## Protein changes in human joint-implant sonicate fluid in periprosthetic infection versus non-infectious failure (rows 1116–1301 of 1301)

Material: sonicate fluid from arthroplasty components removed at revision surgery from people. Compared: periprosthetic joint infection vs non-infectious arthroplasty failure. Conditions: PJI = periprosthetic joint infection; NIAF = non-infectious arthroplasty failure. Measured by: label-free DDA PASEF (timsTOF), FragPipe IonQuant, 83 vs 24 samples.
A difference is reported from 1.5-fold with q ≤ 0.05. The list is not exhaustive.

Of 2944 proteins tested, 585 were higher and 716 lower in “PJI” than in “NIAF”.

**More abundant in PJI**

| gene name | protein | fold |
| --- | --- | --- |
| ATIC | Bifunctional purine biosynthesis protein ATIC | 1.6x |
| GCLC | Glutamate--cysteine ligase catalytic subunit | 1.6x |
| GLIPR2 | Golgi-associated plant pathogenesis-related protein 1 | 1.6x |
| ANXA11 | Annexin A11 | 1.6x |
| AP3D1 | AP-3 complex subunit delta-1 | 1.6x |
| ANXA6 | Annexin A6 | 1.6x |
| SNU13 | NHP2-like protein 1 | 1.6x |
| ACTR3 | Actin-related protein 3 | 1.5x |
| RAB10 | Ras-related protein Rab-10 | 1.5x |
| HSD17B11 | Estradiol 17-beta-dehydrogenase 11 | 1.5x |
| CDK5 | Cyclin-dependent kinase 5 | 1.5x |
| PDXK | Pyridoxal kinase | 1.5x |
| SIGLEC9 | Sialic acid-binding Ig-like lectin 9 | 1.5x |
| PHGDH | D-3-phosphoglycerate dehydrogenase | 1.5x |
| ZYX | Zyxin | 1.5x |
| HDAC1 | Histone deacetylase 1 | 1.5x |
| CTBP1 | C-terminal-binding protein 1 | 1.5x |
| MBOAT7 | Membrane-bound acylglycerophosphatidylinositol O-acyltransferase MBOAT7 | 1.5x |
| PTPA | Serine/threonine-protein phosphatase 2A activator | 1.5x |
| PPP2R5D | Serine/threonine-protein phosphatase 2A 56 kDa regulatory subunit delta isoform | 1.5x |
| H2AZ1 | Histone H2A.Z | 1.5x |
| ABHD14B | Putative protein-lysine deacylase ABHD14B | 1.5x |
| ACSL1 | Long-chain-fatty-acid--CoA ligase 1 | 1.5x |
| ACTB | Actin, cytoplasmic 1 | 1.5x |
| VAMP7 | Vesicle-associated membrane protein 7 | 1.5x |
| NIT1 | Deaminated glutathione amidase | 1.5x |
| H2AC18 | Histone H2A type 2-A | 1.5x |
| CAPN1 | Calpain-1 catalytic subunit | 1.5x |

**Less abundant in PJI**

| gene | description | fold |
| --- | --- | --- |
| RPL35A | Large ribosomal subunit protein eL33 | 1.8x |
| B4GALT1 | Beta-1,4-galactosyltransferase 1 | 1.8x |
| CYC1 | Cytochrome c1, heme protein, mitochondrial | 1.8x |
| STX4 | Syntaxin-4 | 1.8x |
| H3-3A | Histone H3.3 | 1.8x |
| SEPTIN11 | Septin-11 | 1.8x |
| RFTN1 | Raftlin | 1.8x |
| EIF3A | Eukaryotic translation initiation factor 3 subunit A | 1.8x |
| HYOU1 | Hypoxia up-regulated protein 1 | 1.8x |
| STT3A | Dolichyl-diphosphooligosaccharide--protein glycosyltransferase subunit STT3A | 1.8x |
| NDUFA4 | Cytochrome c oxidase subunit NDUFA4 | 1.8x |
| RPL9 | Large ribosomal subunit protein uL6 | 1.8x |
| ARHGAP18 | Rho GTPase-activating protein 18 | 1.8x |
| RPS14 | Small ribosomal subunit protein uS11 | 1.8x |
| GBF1 | Golgi-specific brefeldin A-resistance guanine nucleotide exchange factor 1 | 1.8x |
| ACP2 | Lysosomal acid phosphatase | 1.8x |
| RPSA | Small ribosomal subunit protein uS2 | 1.8x |
| CSTB | Cystatin-B | 1.8x |
| ETFA | Electron transfer flavoprotein subunit alpha, mitochondrial | 1.8x |
| CLTA | Clathrin light chain A | 1.8x |
| CYCS | Cytochrome c | 1.8x |
| PROZ | Vitamin K-dependent protein Z | 1.7x |
| DDOST | Dolichyl-diphosphooligosaccharide--protein glycosyltransferase 48 kDa subunit | 1.7x |
| CORO1C | Coronin-1C | 1.7x |
| CTSZ | Cathepsin Z | 1.7x |
| PTMA | Prothymosin alpha | 1.7x |
| RBM25 | RNA-binding protein 25 | 1.7x |
| KHDRBS1 | KH domain-containing, RNA-binding, signal transduction-associated protein 1 | 1.7x |
| CPVL | Probable serine carboxypeptidase CPVL | 1.7x |
| MTA2 | Metastasis-associated protein MTA2 | 1.7x |
| HMOX2 | Heme oxygenase 2 | 1.7x |
| NUCKS1 | Nuclear ubiquitous casein and cyclin-dependent kinase substrate 1 | 1.7x |
| RCN1 | Reticulocalbin-1 | 1.7x |
| RPS24 | Small ribosomal subunit protein eS24 | 1.7x |
| GSN | Gelsolin | 1.7x |
| SCP2 | Sterol carrier protein 2 | 1.7x |
| TWF1 | Twinfilin-1 | 1.7x |
| BCAP31 | B-cell receptor-associated protein 31 | 1.7x |
| AGPS | Alkyldihydroxyacetonephosphate synthase, peroxisomal | 1.7x |
| MECP2 | Methyl-CpG-binding protein 2 | 1.7x |
| SND1 | Staphylococcal nuclease domain-containing protein 1 | 1.7x |
| FAM3C | Protein FAM3C | 1.7x |
| RPL3 | Large ribosomal subunit protein uL3 | 1.7x |
| RPL21 | Large ribosomal subunit protein eL21 | 1.7x |
| ALDH6A1 | Methylmalonate-semialdehyde/malonate-semialdehyde dehydrogenase [acylating], mitochondrial | 1.7x |
| RPS11 | Small ribosomal subunit protein uS17 | 1.7x |
| SET | Protein SET | 1.7x |
| API5 | Apoptosis inhibitor 5 | 1.7x |
| NDUFB10 | NADH dehydrogenase [ubiquinone] 1 beta subcomplex subunit 10 | 1.7x |
| SNW1 | SNW domain-containing protein 1 | 1.7x |
| TYROBP | TYRO protein tyrosine kinase-binding protein | 1.7x |
| TM9SF2 | Transmembrane 9 superfamily member 2 | 1.7x |
| SLIRP | SRA stem-loop-interacting RNA-binding protein, mitochondrial | 1.7x |
| RPS3A | Small ribosomal subunit protein eS1 | 1.7x |
| RPL23 | Large ribosomal subunit protein uL14 | 1.7x |
| ECI1 | Enoyl-CoA delta isomerase 1, mitochondrial | 1.7x |
| PTGS1 | Prostaglandin G/H synthase 1 | 1.7x |
| IKBIP | Inhibitor of nuclear factor kappa-B kinase-interacting protein | 1.7x |
| APOA4 | Apolipoprotein A-IV | 1.7x |
| MTX2 | Metaxin-2 | 1.7x |
| THRAP3 | Thyroid hormone receptor-associated protein 3 | 1.7x |
| THUMPD1 | THUMP domain-containing protein 1 | 1.7x |
| MICOS13 | MICOS complex subunit MIC13 | 1.7x |
| REEP5 | Receptor expression-enhancing protein 5 | 1.7x |
| TM9SF3 | Transmembrane 9 superfamily member 3 | 1.7x |
| RPL5 | Large ribosomal subunit protein uL18 | 1.7x |
| POR | NADPH--cytochrome P450 reductase | 1.7x |
| RPL10A | Large ribosomal subunit protein uL1 | 1.7x |
| ILF2 | Interleukin enhancer-binding factor 2 | 1.7x |
| RPL7A | Large ribosomal subunit protein eL8 | 1.7x |
| ODR4 | Protein odr-4 homolog | 1.7x |
| ATP2A2 | Sarcoplasmic/endoplasmic reticulum calcium ATPase 2 | 1.7x |
| ACAA1 | 3-ketoacyl-CoA thiolase, peroxisomal | 1.7x |
| MAGT1 | Dolichyl-diphosphooligosaccharide--protein glycosyltransferase subunit MAGT1 | 1.7x |
| CHCHD3 | MICOS complex subunit MIC19 | 1.7x |
| SAMHD1 | Deoxynucleoside triphosphate triphosphohydrolase SAMHD1 | 1.6x |
| SEC61B | Protein transport protein Sec61 subunit beta | 1.6x |
| SRRT | Serrate RNA effector molecule homolog | 1.6x |
| GPD2 | Glycerol-3-phosphate dehydrogenase, mitochondrial | 1.6x |
| ATP6V1H | V-type proton ATPase subunit H | 1.6x |
| ATP5MG | ATP synthase F(0) complex subunit g, mitochondrial | 1.6x |
| ITPA | Inosine triphosphate pyrophosphatase | 1.6x |
| APOC3 | Apolipoprotein C-III | 1.6x |
| BSG | Basigin | 1.6x |
| TUBA3C | Tubulin alpha-3C chain | 1.6x |
| STX5 | Syntaxin-5 | 1.6x |
| IDH1 | Isocitrate dehydrogenase [NADP] cytoplasmic | 1.6x |
| PTGES2 | Prostaglandin E synthase 2 | 1.6x |
| ATL3 | Atlastin-3 | 1.6x |
| SRPRA | Signal recognition particle receptor subunit alpha | 1.6x |
| TRA2B | Transformer-2 protein homolog beta | 1.6x |
| GPX1 | Glutathione peroxidase 1 | 1.6x |
| SERPINF1 | Pigment epithelium-derived factor | 1.6x |
| RPL18A | Large ribosomal subunit protein eL20 | 1.6x |
| SRSF2 | Serine/arginine-rich splicing factor 2 | 1.6x |
| PICALM | Phosphatidylinositol-binding clathrin assembly protein | 1.6x |
| EIF3E | Eukaryotic translation initiation factor 3 subunit E | 1.6x |
| PDIA4 | Protein disulfide-isomerase A4 | 1.6x |
| SFXN1 | Sideroflexin-1 | 1.6x |
| DCTN1 | Dynactin subunit 1 | 1.6x |
| LSS | Lanosterol synthase | 1.6x |
| PEBP1 | Phosphatidylethanolamine-binding protein 1 | 1.6x |
| GNS | N-acetylglucosamine-6-sulfatase | 1.6x |
| CTSH | Pro-cathepsin H | 1.6x |
| SH3BGRL3 | SH3 domain-binding glutamic acid-rich-like protein 3 | 1.6x |
| MRPS34 | Small ribosomal subunit protein mS34 | 1.6x |
| LAMC1 | Laminin subunit gamma-1 | 1.6x |
| PGRMC2 | Membrane-associated progesterone receptor component 2 | 1.6x |
| RNASET2 | Ribonuclease T2 | 1.6x |
| RDH11 | Retinol dehydrogenase 11 | 1.6x |
| SLC43A3 | Equilibrative nucleobase transporter 1 | 1.6x |
| UBXN4 | UBX domain-containing protein 4 | 1.6x |
| CREG1 | Protein CREG1 | 1.6x |
| RPS4X | Small ribosomal subunit protein eS4, X isoform | 1.6x |
| TMEM33 | Transmembrane protein 33 | 1.6x |
| CAPRIN1 | Caprin-1 | 1.6x |
| RPS18 | Small ribosomal subunit protein uS13 | 1.6x |
| RPS26 | Small ribosomal subunit protein eS26 | 1.6x |
| OCIAD1 | OCIA domain-containing protein 1 | 1.6x |
| CD81 | CD81 antigen | 1.6x |
| SLC25A3 | Solute carrier family 25 member 3 | 1.6x |
| ENG | Endoglin | 1.6x |
| RPS28 | Small ribosomal subunit protein eS28 | 1.6x |
| CAMK2D | Calcium/calmodulin-dependent protein kinase type II subunit delta | 1.6x |
| MFAP4 | Microfibril-associated glycoprotein 4 | 1.6x |
| UGGT1 | UDP-glucose:glycoprotein glucosyltransferase 1 | 1.5x |
| VAPA | Vesicle-associated membrane protein-associated protein A | 1.5x |
| RPLP1 | Large ribosomal subunit protein P1 | 1.5x |
| CD14 | Monocyte differentiation antigen CD14 | 1.5x |
| EIF2B4 | Translation initiation factor eIF2B subunit delta | 1.5x |
| GANAB | Neutral alpha-glucosidase AB | 1.5x |
| ATP6V1B2 | V-type proton ATPase subunit B, brain isoform | 1.5x |
| LAMP1 | Lysosome-associated membrane glycoprotein 1 | 1.5x |
| LGALS1 | Galectin-1 | 1.5x |
| RPL14 | Large ribosomal subunit protein eL14 | 1.5x |
| SQOR | Sulfide:quinone oxidoreductase, mitochondrial | 1.5x |
| UQCRFS1 | Cytochrome b-c1 complex subunit Rieske, mitochondrial | 1.5x |
| CYB5B | Cytochrome b5 type B | 1.5x |
| FLNA | Filamin-A | 1.5x |
| NOP58 | Nucleolar protein 58 | 1.5x |
| TMEM14C | Transmembrane protein 14C | 1.5x |
| RPS3 | Small ribosomal subunit protein uS3 | 1.5x |
| HNMT | Histamine N-methyltransferase | 1.5x |
| EIF3G | Eukaryotic translation initiation factor 3 subunit G | 1.5x |
| RPS25 | Small ribosomal subunit protein eS25 | 1.5x |
| CNDP2 | Cytosolic non-specific dipeptidase | 1.5x |
| TMEM43 | Transmembrane protein 43 | 1.5x |
| AK2 | Adenylate kinase 2, mitochondrial | 1.5x |
| RPS2 | Small ribosomal subunit protein uS5 | 1.5x |
| SLC25A11 | Mitochondrial 2-oxoglutarate/malate carrier protein | 1.5x |
| HSD17B10 | 3-hydroxyacyl-CoA dehydrogenase type-2 | 1.5x |
| HSPA5 | Endoplasmic reticulum chaperone BiP | 1.5x |
| PRDX1 | Peroxiredoxin-1 | 1.5x |
| NACA | Nascent polypeptide-associated complex subunit alpha, muscle-specific form | 1.5x |
| CLIC4 | Chloride intracellular channel protein 4 | 1.5x |
| SSBP1 | Single-stranded DNA-binding protein, mitochondrial | 1.5x |
| APCS | Serum amyloid P-component | 1.5x |
| CAPG | Macrophage-capping protein | 1.5x |